== LOC100811253 Thioredoxin domain-containing protein, Glycine max [I1JIH4] ==

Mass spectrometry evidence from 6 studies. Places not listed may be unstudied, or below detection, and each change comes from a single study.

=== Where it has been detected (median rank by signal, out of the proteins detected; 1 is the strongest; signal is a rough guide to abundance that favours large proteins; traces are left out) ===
- tofu  rank 160 of 1300 (1 study)
- leaf  rank 820 of 7200 (1 study)
- alternative protein food  rank 920 of 4300 (1 study)
- miso (microbial community with Glycine max)  rank 540 of 1200 (1 study)
- tempeh (microbial community with Glycine max)  rank 590 of 1100 (1 study)
- seed  rank 1200 of 3500 (1 study)
- radicle  rank 1700 of 3100 (1 study)
- root  rank 3000 of 5500 (1 study)